== PBANKA_1326400, glyceraldehyde-3-phosphate dehydrogenase, Plasmodium berghei ==

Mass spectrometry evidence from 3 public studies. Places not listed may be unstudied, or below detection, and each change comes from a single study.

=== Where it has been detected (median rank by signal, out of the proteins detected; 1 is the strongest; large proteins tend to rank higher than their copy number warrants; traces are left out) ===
• zygotes: rank 5 of 1200 (1 study)
• salivary gland (Anopheles gambiae with Plasmodium berghei): rank 220 of 3000 (1 study)
• schizonts: rank 350 of 1800 (1 study)

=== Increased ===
• salivary glands of adult female Anopheles gambiae mosquitoes; Plasmodium berghei infection vs uninfected: quantified only in P. berghei infected (n=3)